== Polyglutamylase complex subunit TTLL1 (Ttll1), Rattus norvegicus ==

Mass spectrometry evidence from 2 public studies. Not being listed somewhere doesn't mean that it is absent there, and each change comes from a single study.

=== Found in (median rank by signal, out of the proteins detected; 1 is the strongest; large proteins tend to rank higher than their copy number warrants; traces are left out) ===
- frontal cortex | #4600 of 6700 (1 study)
- INS-1E cells | #6700 of 10000 (1 study)

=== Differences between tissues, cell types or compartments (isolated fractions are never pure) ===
- Rattus norvegicus INS-1E cells; nucleus vs total lysate: 3.5× higher (n=3)